Tmem100 Transmembrane protein 100 in Mus musculus

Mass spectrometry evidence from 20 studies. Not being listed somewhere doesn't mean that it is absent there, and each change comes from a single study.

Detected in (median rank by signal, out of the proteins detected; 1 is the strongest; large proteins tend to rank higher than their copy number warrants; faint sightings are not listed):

tendon: no. 1300 of 3600 (1 study)
lung: no. 2000 of 6600 (9 studies, middle half 1800 to 3200)
microglia: no. 3200 of 7000 (3 studies, 2200 to 5900)
sciatic nerve: no. 4300 of 7100 (2 studies, 3900 to 4800)
ovary: no. 5100 of 7900 (1 study)
hippocampal neurons: no. 5400 of 8000 (1 study)
brain: no. 6900 of 9900 (1 study)

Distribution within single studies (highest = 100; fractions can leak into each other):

microglia 100

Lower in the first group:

bleomycin (21 days) vs PBS, in wild type [lung of adult C57BL/6J mice]: 1.6x (n=3)
APP NL-G-F knock-in vs wild type, 12 months old [CD11b-positive microglia isolated from cerebrum of mice]: 2.1x (n=3)

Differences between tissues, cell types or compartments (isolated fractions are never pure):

tendon vs central muscle [soleus muscle of mice, dissected into parts]: quantified only in tendon (n=4)

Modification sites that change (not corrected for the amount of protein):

S121 phosphorylation (Q9CQG9): compound 258 (2 h) vs vehicle (2 h) [muscle bundles of mice]: 2.2x higher (n=5)